Cavia porcellus DST (Dystonin)

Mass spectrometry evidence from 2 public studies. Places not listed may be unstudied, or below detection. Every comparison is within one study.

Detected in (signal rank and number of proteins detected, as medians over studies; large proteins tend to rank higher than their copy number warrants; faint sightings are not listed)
• retina: #150 of 6600 (1 study)
• choroid: #960 of 6700 (1 study)
• sclera: #1300 of 6100 (1 study)

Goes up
• aortic constriction plus isoproterenol heart failure vs sham control — left ventricle free wall of guinea pig hearts — 1.3x (n=4)

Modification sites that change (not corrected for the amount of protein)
• S344 phosphorylation (XP_023417506.1): aortic constriction plus isoproterenol heart failure vs sham control — left ventricle free wall of guinea pig hearts — 1.7x higher (n=4)
• S5297 phosphorylation (XP_023417506.1): aortic constriction plus isoproterenol heart failure vs sham control — left ventricle free wall of guinea pig hearts — 1.6x higher (n=4)